# Oryza sativa Os09g0279500 protein (Os09g0279500) [Q6H443]

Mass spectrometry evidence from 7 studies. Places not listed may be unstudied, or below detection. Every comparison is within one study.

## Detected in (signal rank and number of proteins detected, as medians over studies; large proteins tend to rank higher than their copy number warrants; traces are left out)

- leaf  rank 460 of 6200 (5 studies, 140 to 920)
- shoot (Oryza sativa with Rhizoctonia solani)  rank 460 of 4300 (1 study)
- shoot  rank 470 of 4300 (1 study)
- leaf (Oryza sativa with Schizotetranychus oryzae)  rank 170 of 510 (1 study)
- seedling  rank 720 of 4200 (1 study)